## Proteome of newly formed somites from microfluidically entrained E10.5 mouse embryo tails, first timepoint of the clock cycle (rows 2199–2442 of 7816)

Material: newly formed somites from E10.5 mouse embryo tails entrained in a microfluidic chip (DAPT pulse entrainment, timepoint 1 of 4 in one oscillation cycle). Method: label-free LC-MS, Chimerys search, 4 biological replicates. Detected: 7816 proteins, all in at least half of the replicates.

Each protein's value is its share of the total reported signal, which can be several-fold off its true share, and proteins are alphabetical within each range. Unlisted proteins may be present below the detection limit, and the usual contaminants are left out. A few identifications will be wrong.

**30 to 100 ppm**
  Aaas
  Abcf3
  Acadvl
  Acot2
  Acp1
  Acsl4
  Acy1
  Adgrl2
  Agfg1
  Akr1b8
  Aldh1a2
  Anapc4
  Ankfy1
  Ankle2
  Ap2s1
  Ap3m1
  Arl8b
  Atl2
  Atp1b3
  Atp5k
  Bag1
  Bag3
  Bcat1
  Bcat2
  Blvrb
  Brd1
  Brd2
  C6EQJ5 – ASL1/3110003A17Rik fusion protein
  Ca14
  Camsap1
  Capg
  Carnmt1
  Cbfb
  Cbx2
  Ccdc22
  Ccdc6
  Ccdc86
  Ccdc93
  Cdc123
  Cdc27
  Cdh1
  Cdh2
  Cep170
  Chmp5
  Cip2a
  Clasp2
  Cnpy4
  Cops7b
  Coro2b
  Cpsf4
  Creld2
  Crmp1
  Ctsa
  Cul4a
  Cwc15
  Czib
  Dcaf7
  Ddt
  Ddx52
  Dera
  Dnajc11
  Dnph1
  Dync1li2
  Eef1e1
  Eif2b1
  Eif2b5
  Eloa
  Eri3
  Exosc2
  Exosc5
  Exosc9
  Fhl3
  Fis1
  Foxc1
  Foxc2
  Fyttd1
  Fzd2
  Gatd3
  Gfus
  Glrx5
  Golga2
  Gpatch8
  Grsf1
  Gtf2e1
  Gtf2f2
  Gtf3c2
  Gtf3c3
  Gusb
  Gxylt1
  H1f3
  Hbs1l
  Hdac6
  Hmox2
  Hpf1
  Hspa13
  Htt
  Ints11
  Iqgap2
  Irf2bp2
  Itga6
  Kat7
  Kif22
  Kifc1
  Krr1
  Larp4b
  Limd2
  Lmna
  Map1lc3b
  Map2k4
  Mapk8
  Mapre2
  Mcrip1
  Mest
  Mex3a
  Mia2
  Mmut
  Mpst
  Mrc2
  Mrpl24
  Mrpl39
  Mrpl45
  Mrps23
  Mrps27
  Mrps30
  Mrps5
  Mrps9
  Msto1
  Mtr
  Naa35
  Naxd
  Ncbp3
  Ncstn
  Ndufs6
  Nip7
  Nmd3
  Nme7
  Nol10
  Nol11
  Nrp2
  Nsa2
  Nup43
  Obi1
  Os9
  Otud4
  Paip1
  Pak4
  Pcyox1
  Pdcl3
  Pdhx
  Pfdn4
  Pgrmc2
  Phf14
  Plch1
  Plod1
  Poglut2
  Pola2
  Pold2
  Polr1c
  Ppfibp1
  Ppip5k2
  Ppm1b
  Ppp1cb
  Prim2
  Prkar2a
  Prkcd
  Psme3ip1
  Psme4
  Ptgis
  Ptrh2
  Pym1
  Rab3gap1
  Rab3gap2
  Rbbp9
  Rbfox2
  Rbm5
  Rcl1
  Rdh11
  Rheb
  Riox1
  Rprd2
  Rps19bp1
  Rraga
  Rragc
  Rtca
  Sbno1
  Scaf8
  Sec11a
  Sec24b
  Shc1
  Slc15a4
  Slc25a10
  Smpd4
  Snx27
  Spag9
  Spart
  Spout1
  Sptlc1
  Srbd1
  Src
  Srgap2
  Srpra
  Sun2
  Tbc1d13
  Tbc1d17
  Tbc1d8b
  Thoc3
  Thumpd3
  Timeless
  Timm29
  Timm8a1
  Timm8b
  Timm9
  Tm9sf2
  Tma16
  Tmsb10
  Tmx1
  Tor1aip1
  Trim24
  Trio
  Tsen34
  Tubgcp3
  Ufc1
  Upf2
  Usp24
  Utp11
  Utp3
  Utp4
  Vcpip1
  Vps26b
  Vwa8
  Wasl
  Wdr33
  Wdr46
  Wdr74
  Wrnip1
  Wtap
  Xpo4
  Xpot
  Ythdc1
  Zc3h13
  Zcchc8
  Zmat2
  Znf423
  Zw10